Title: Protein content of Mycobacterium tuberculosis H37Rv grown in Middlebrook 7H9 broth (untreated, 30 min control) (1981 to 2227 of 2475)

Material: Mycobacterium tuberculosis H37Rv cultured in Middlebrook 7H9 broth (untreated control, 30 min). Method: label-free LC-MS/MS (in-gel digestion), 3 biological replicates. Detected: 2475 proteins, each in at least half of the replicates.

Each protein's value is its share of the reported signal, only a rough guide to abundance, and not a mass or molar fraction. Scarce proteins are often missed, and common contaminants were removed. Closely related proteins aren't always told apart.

Probable conserved lipoprotein DsbF (dsbF): 25 ppm; Conserved protein (Rv1810): 25 ppm; Probable beta-glucosidase BglS (Gentiobiase) (Cellobiase) (Beta-D-glucoside glucohydrolase) (bglS): 25 ppm, seen in 2 of 3; Probable antibiotic-resistance protein (Rv2303c): 25 ppm; Thiamine-monophosphate kinase (thiL): 25 ppm; Phosphatidylinositol phosphate synthase (pgsA1): 25 ppm; DoxX family protein (Rv3005c): 25 ppm; Polyphosphate glucokinase (ppgK): 25 ppm; RecBCD enzyme subunit RecD (recD): 25 ppm; Uncharacterized AAA domain-containing protein Rv2559c (Rv2559c): 25 ppm; Conserved alanine and valine and glycine rich protein (Rv2689c): 25 ppm; Riboflavin biosynthesis protein (ribF): 25 ppm; 3-methyl-2-oxobutanoate hydroxymethyltransferase (panB): 24 ppm; Probable ionic transporter integral membrane protein ChaA (chaA): 24 ppm; Enoyl-CoA hydratase EchA19 (echA19): 24 ppm; Conserved hypothetical alanine rich protein (Rv2695): 24 ppm; Phospholipase C A (plcA): 24 ppm; 3'-5' exoribonuclease Rv2179c (Rv2179c): 24 ppm; Probable conserved transmembrane protein (Rv2772c): 24 ppm; Possible muconolactone isomerase (Rv0316): 24 ppm; Pyrrolidone-carboxylate peptidase (pcp): 24 ppm; Phage-related replication protein (Rv0923c): 24 ppm; Phosphatidyl-myo-inositol mannosyltransferase (pimA): 24 ppm; Uncharacterized protein (Rv0349): 24 ppm; Polyprenol-phosphate-mannose-dependent alpha-(1-2)-phosphatidylinositol mannoside mannosyltransferase (Rv2181): 24 ppm; Probable ATP-dependent helicase Lhr (Large helicase-related protein) (lhr): 24 ppm; Ribonuclease VapC27 (vapC27): 24 ppm.
Phospho-N-acetylmuramoyl-pentapeptide-transferase (mraY): 24 ppm; Conserved protein (Rv1754c): 24 ppm; Amidophosphoribosyltransferase (purF): 24 ppm; NADH-quinone oxidoreductase subunit M (nuoM): 24 ppm; Intracellular chorismate mutase (Rv0948c): 24 ppm; GTPase Era (era): 24 ppm; Urease subunit gamma (ureA): 23 ppm; Putative inactive phenolphthiocerol synthesis polyketide synthase type I Pks1 (pks1): 23 ppm, seen in 2 of 3; Urease subunit alpha (ureC): 23 ppm; o-succinylbenzoate synthase (menC): 23 ppm; NADH-quinone oxidoreductase subunit K (nuoK): 23 ppm; Conserved protein (Rv3860): 23 ppm; Putative S-adenosyl-L-methionine-dependent methyltransferase Rv0145 (Rv0145): 23 ppm; HTH-type transcriptional regulator PrpR (prpR): 23 ppm; Sulfate/thiosulfate import ATP-binding protein CysA (cysA): 23 ppm; Conserved membrane protein (Rv1431): 23 ppm; YlxR domain-containing protein (Rv2840c): 23 ppm; Thioesterase domain-containing protein (Rv1532c): 23 ppm; D-alanyl-D-alanine carboxypeptidase DacB1 (dacB1): 23 ppm; Uncharacterized protein Rv0481c (Rv0481c): 23 ppm; Thymidylate kinase (tmk): 23 ppm; Uncharacterized protein Rv0083 (Rv0083): 23 ppm; Dihydrofolate reductase (folA): 23 ppm; Adenylate cyclase (cya): 23 ppm; Protein Rv3402c (Rv3402c): 23 ppm; 5'-3' exonuclease (Rv2090): 22 ppm; RecBCD enzyme subunit RecB (recB): 22 ppm.
UPF0053 protein Rv1842c (Rv1842c): 22 ppm; Calcium-transporting ATPase CtpE (ctpE): 22 ppm, seen in 2 of 3; Antitoxin MazE6 (mazE6): 22 ppm; Cell division protein ZapE (Rv2670c): 22 ppm; Probable enoyl-CoA hydratase EchA7 (Enoyl hydrase) (Unsaturated acyl-CoA hydratase) (Crotonase) (echA7): 22 ppm; Probable ferredoxin/ferredoxin--NADP reductase (fprB): 22 ppm; Probable sensor histidine kinase TcrY (tcrY): 22 ppm; Conserved protein (Rv3179): 22 ppm; Probable methanol dehydrogenase transcriptional regulatory protein MoxR3 (moxR3): 22 ppm; RNA-binding protein (Rv1976c): 22 ppm, seen in 2 of 3; Uncharacterized protein Rv2286c (Rv2286c): 22 ppm, seen in 2 of 3; Uncharacterized protein Rv0025 (Rv0025): 22 ppm; HTH-type transcriptional regulator Rv1816 (Rv1816): 22 ppm; Uncharacterized protein Rv0028 (Rv0028): 22 ppm; ATP-binding protein (Rv0597c): 22 ppm; Putative lipoprotein LprE (lprE): 22 ppm, seen in 2 of 3; Acyltrehalose exporter MmpL10 (mmpL10): 22 ppm; Antitoxin MazE3 (mazE3): 21 ppm; Cyclase (Rv0857): 21 ppm; Antitoxin VapB2 (vapB2): 21 ppm; UPF0039 protein Rv2851c (Rv2851c): 21 ppm; Uncharacterized protein Rv1424c (Rv1424c): 21 ppm; Conserved integral membrane protein YrbE4A. Possible ABC transporter (yrbE4A): 21 ppm; Probable transcriptional regulatory protein (Rv1773c): 21 ppm; Putative serine esterase Rv1835c (Rv1835c): 21 ppm; Transcriptional regulator Rv0485 (Rv0485): 21 ppm; ATP-dependent helicase DinG (dinG): 21 ppm.
Uncharacterized protein Rv1501 (Rv1501): 21 ppm; Probable alcohol dehydrogenase AdhA (adhA): 21 ppm; DNA ligase D polymerase domain-containing protein (Rv3730c): 21 ppm; PPE family protein PPE31 (PPE31): 21 ppm; Probable ATP/GTP-binding protein (Rv3362c): 21 ppm; Probable protein archease (Rv2630): 21 ppm, seen in 2 of 3; Acyl-CoA dehydrogenase IpdE2 (ipdE2): 21 ppm; Probable polyketide synthase Pks7 (pks7): 21 ppm, seen in 2 of 3; Uncharacterized protein Rv1320c (Rv1320c): 21 ppm; SnoaL-like domain-containing protein (Rv0141c): 21 ppm; Conserved protein (Rv3472): 21 ppm, seen in 2 of 3; Endoribonuclease MazF9 (mazF9): 21 ppm; Possible integral membrane protein (Rv1779c): 20 ppm; Multifunctional non-homologous end joining DNA repair protein LigD (ligD): 20 ppm; NAD(+) phosphorylase MbcT (mbcT): 20 ppm; Conserved protein (Rv1571): 20 ppm, seen in 2 of 3; Conserved protein (Rv2387): 20 ppm; Holo-[acyl-carrier-protein] synthase (acpS): 20 ppm; Probable monooxygenase (Rv0385): 20 ppm; Octanoyltransferase (lipB): 20 ppm; Uncharacterized oxidoreductase Rv2900c (Rv2900c): 20 ppm, seen in 2 of 3; Precorrin-6A reductase (cobK): 20 ppm; Conserved hypothetical proline and threonine rich protein (Rv0312): 20 ppm; D-inositol 3-phosphate glycosyltransferase (mshA): 20 ppm; GCN5-related N-acetyltransferase, phosphorylase (Rv3225c): 20 ppm; Uncharacterized PPE family protein PPE33 (PPE33): 20 ppm; Sensory transduction protein RegX3 (regX3): 20 ppm.
Uncharacterized protein Rv0966c (Rv0966c): 20 ppm; HTH-type transcriptional repressor Rv3405c (Rv3405c): 20 ppm; Multidrug efflux system permease protein Rv1217c (Rv1217c): 20 ppm; Antitoxin HigA1 (higA1): 20 ppm; Uncharacterized protein Rv0572c (Rv0572c): 20 ppm; Ribosomal silencing factor RsfS (rsfS): 19 ppm; Uncharacterized membrane protein Rv0364 (Rv0364): 19 ppm; Possible transcriptional regulatory protein (Rv0737): 19 ppm; Doxorubicin resistance ATP-binding protein DrrA (drrA): 19 ppm; Probable conserved lipoprotein LppL (lppL): 19 ppm; Uncharacterized protein Rv2206 (Rv2206): 19 ppm; Possible monooxygenase (Rv3618): 19 ppm; NADPH-dependent stearoyl-CoA 9-desaturase (desA3): 19 ppm; Putative cardiolipin synthase (pgsA2): 19 ppm; Uncharacterized protein (Rv3081): 19 ppm; TIGR03085 family protein (Rv1929c): 19 ppm; (5R,7aS)-5-hydroxy-7a-methyl-1-oxo-2,3,5,6,7,7a-hexahydro-1H-indene-carboxyl-CoA reductase (ipdF): 19 ppm; Possible conserved exported protein (Rv0309): 19 ppm; Immunogenic protein MPT70 (mpt70): 19 ppm, seen in 2 of 3; Ribonuclease VapC37 (vapC37): 19 ppm; Possible transcriptional regulatory protein (Possibly TetR-family) (Rv0067c): 19 ppm; Probable alcohol dehydrogenase adh (adh): 19 ppm; Probable conserved membrane protein (Rv3690): 19 ppm, seen in 2 of 3; Methyltransferase type 11 domain-containing protein (Rv0329c): 18 ppm, seen in 2 of 3; Uncharacterized protein Rv2568c (Rv2568c): 18 ppm; tRNA-specific 2-thiouridylase MnmA (mnmA): 18 ppm; RNA polymerase sigma factor SigF (sigF): 18 ppm.
Uncharacterized protein (Rv3647c): 18 ppm; Uncharacterized protein Rv2240c (Rv2240c): 18 ppm; Putative lipoprotein LppJ (lppJ): 18 ppm, seen in 2 of 3; DUF190 domain-containing protein (Rv3071): 18 ppm; Polymerase/histidinol phosphatase N-terminal domain-containing protein (Rv3856c): 18 ppm, seen in 2 of 3; Probable unidentified antibiotic-transport integral membrane ABC transporter (Rv1456c): 18 ppm, seen in 2 of 3; Orotidine 5'-phosphate decarboxylase (pyrF): 18 ppm; AbiEi antitoxin C-terminal domain-containing protein (Rv2827c): 18 ppm; Probable transmembrane protein (Rv1227c): 18 ppm; Conserved integral membrane protein YrbE1B (yrbE1B): 18 ppm; Possible conserved protein CpsA (cpsA): 18 ppm; Antitoxin RelJ (relJ): 18 ppm, seen in 2 of 3; HTH-type transcriptional regulator AlkX (alkX): 18 ppm; Probable heat shock protein transcriptional repressor HspR (MerR family) (hspR): 18 ppm; Antitoxin VapB46 (vapB46): 18 ppm; Uncharacterized protein Rv3202A (Rv3202A): 18 ppm, seen in 2 of 3; Uncharacterized protein (Rv0184): 18 ppm; Uncharacterized protein (Rv0424c): 18 ppm; Metal-dependent hydrolase (Rv2777c): 18 ppm; Possible oxidoreductase (Rv3530c): 18 ppm, seen in 2 of 3; PPE family protein PPE52 (PPE52): 17 ppm; HTH-type transcriptional regulator MmpR5 (mmpR5): 17 ppm; Probable integral membrane protein (Rv1140): 17 ppm; Fido domain-containing protein (Rv3662c): 17 ppm; UPF0053 protein Rv2366c (Rv2366c): 17 ppm; Uncharacterized protein Rv2913c (Rv2913c): 17 ppm; Probable short-chain type dehydrogenase/reductase (Rv1928c): 17 ppm.
Probable PhiRv1 phage protein (Rv1578c): 17 ppm; GTPase HflX (hflX): 17 ppm; Conserved membrane protein (Rv1132): 17 ppm, seen in 2 of 3; Possible Inv protein (O06624): 17 ppm; Mycobactin import ATP-binding/permease protein IrtB (irtB): 17 ppm; Putative antitoxin VapB17 (vapB17): 17 ppm; TIGR02611 family protein (Rv1924c): 17 ppm; PPE family protein PPE4 (PPE4): 17 ppm; Possible transcriptional regulatory protein (Probably TetR-family) (Rv3055): 17 ppm; Probable oxidoreductase (Rv1774): 17 ppm; Conserved protein (Rv2704): 17 ppm; Uncharacterized protein (Rv1914c): 17 ppm; Glycosyltransferase involved in cell wall biogenesis (Rv0540): 17 ppm, seen in 2 of 3; Possible oxidase regulatory-related protein (Rv2499c): 17 ppm; Phosphate transport system permease protein PstA 2 (pstA2): 17 ppm, seen in 2 of 3; Conserved protein (Rv0157A): 17 ppm, seen in 2 of 3; Conserved protein (Rv3032A): 17 ppm; Uncharacterized protein (Rv1693): 17 ppm; Probable lipoprotein LpqZ (lpqZ): 17 ppm; Probable polyglutamine synthesis accessory protein Rv0574c (Rv0574c): 17 ppm; Probable conserved exported protein (Rv0774c): 17 ppm; Probable endoribonuclease MazF7 (mazF7): 16 ppm; PGL/p-HBAD biosynthesis glycosyltransferase Rv2957 (Rv2957): 16 ppm; Acyl-[acyl-carrier-protein] dehydrogenase MbtN (mbtN): 16 ppm; Uncharacterized membrane protein Rv3835 (Rv3835): 16 ppm; Oxygen sensor histidine kinase response regulator DosT (dosT): 16 ppm, seen in 2 of 3; Probable hercynylcysteine sulfoxide lyase (egtE): 16 ppm.
Uncharacterized lipoprotein Rv2585c (Rv2585c): 16 ppm; VWA domain-containing protein (Rv2425c): 16 ppm; Probable cob(I)alamin adenosyltransferase CobO (Corrinoid adenosyltransferase) (Corrinoid adotransferase activity) (cobO): 16 ppm; Probable dipeptide-transport ATP-binding protein ABC transporter DppD (dppD): 16 ppm; Conserved protein (Rv2183c): 16 ppm, seen in 2 of 3; Possible conserved exported protein (Rv0988): 16 ppm; Uncharacterized protein Rv2926c (Rv2926c): 16 ppm; Acyl carrier protein MbtL (mbtL): 16 ppm; DNA ligase D polymerase domain-containing protein (Rv0269c): 16 ppm, seen in 2 of 3; Lipid/polyisoprenoid-binding YceI-like domain-containing protein (Rv1890c): 16 ppm; Uncharacterized protein Rv0897c (Rv0897c): 16 ppm; Probable homocysteine S-methyltransferase MmuM (S-methylmethionine:homocysteine methyltransferase) (Cysteine methyltransferase) (mmuM): 16 ppm, seen in 2 of 3; Polyketide synthetase MbtD (Polyketide synthase) (mbtD): 16 ppm; Putative SOS response-associated peptidase (Rv3226c): 16 ppm; Possible transcriptional regulatory protein (Possibly TetR-family) (Rv0275c): 16 ppm; Antitoxin VapB33 (vapB33): 16 ppm; Peptidyl-tRNA hydrolase (pth): 16 ppm; Putative lipoprotein LppO (lppO): 16 ppm; CRISPR system Cms endoribonuclease Csm3 (csm3): 16 ppm; Peptidoglycan glycosyltransferase RodA (rodA): 15 ppm; Ribonuclease VapC17 (vapC17): 15 ppm; Probable bifunctional transcriptional activator/DNA repair enzyme AlkA (alkA): 15 ppm; Exopolysaccharide phosphotransferase CpsY (cpsY): 15 ppm; Peptide synthetase MbtF (Peptide synthase) (mbtF): 15 ppm, seen in 2 of 3; Uncharacterized protein Rv0093c (Rv0093c): 15 ppm, seen in 2 of 3; Cyclic pyranopterin monophosphate synthase 2 (moaC2): 15 ppm; Ribonuclease VapC22 (vapC22): 15 ppm.
Polyketide cyclase / dehydrase and lipid transport (Rv2186c): 15 ppm, seen in 2 of 3; Mycobactin import ATP-binding/permease protein IrtA (irtA): 15 ppm; Conserved protein (Rv0163): 15 ppm; Probable conserved transmembrane protein (Rv0556): 15 ppm; Uncharacterized glycosyltransferase Rv0539 (Rv0539): 15 ppm; Probable conserved transmembrane protein (Rv0143c): 15 ppm; Methyltransferase domain-containing protein (Rv0839): 15 ppm; Putative inactive phenolphthiocerol synthesis polyketide synthase type I Pks15 (pks15): 15 ppm, seen in 2 of 3; 8-amino-7-oxononanoate synthase 1 (bioF1): 15 ppm; Ribonuclease VapC44 (vapC44): 15 ppm; 1,4-dihydroxy-2-naphthoate octaprenyltransferase (menA): 15 ppm; Precorrin-3B synthase CobG (cobG): 14 ppm; Possible conserved membrane protein (Rv0538): 14 ppm; Uncharacterized protein Rv2307c (Rv2307c): 14 ppm; Possible conserved secreted protein (Rv2980): 14 ppm; Transcriptional regulator (Rv2618): 14 ppm; Tyrosine-protein kinase PtkA (ptkA): 14 ppm; Polyketide synthetase MbtC (Polyketide synthase) (mbtC): 14 ppm; Putative lipoprotein LppK (lppK): 14 ppm; Deoxyribose-phosphate aldolase (deoC): 14 ppm, seen in 2 of 3; Transcriptional regulatory protein KdpE (kdpE): 14 ppm; Multidomain regulatory protein Rv1364c (Rv1364c): 14 ppm, seen in 2 of 3; Pre-mycofactocin glycosyltransferase (mftF): 14 ppm; (3R)-3-[(carboxymethyl)amino]fatty acid oxygenase/decarboxylase (Rv0097): 14 ppm; Possible transcriptional regulatory protein (Rv0339c): 14 ppm, seen in 2 of 3; Ribbon-helix-helix protein CopG domain-containing protein (Rv2132): 14 ppm; Probable molybdenum cofactor biosynthesis protein D 2 MoaD2 (Molybdopterin converting factor small subunit) (Molybdopterin (moaD2): 14 ppm, seen in 2 of 3.
SnoaL-like domain-containing protein (Rv0138): 14 ppm; Alkyl hydroperoxide reductase AhpD (Rv1767): 14 ppm, seen in 2 of 3; Transcriptional regulatory protein TrcR (trcR): 14 ppm; Putative antitoxin VapB12 (vapB12): 14 ppm.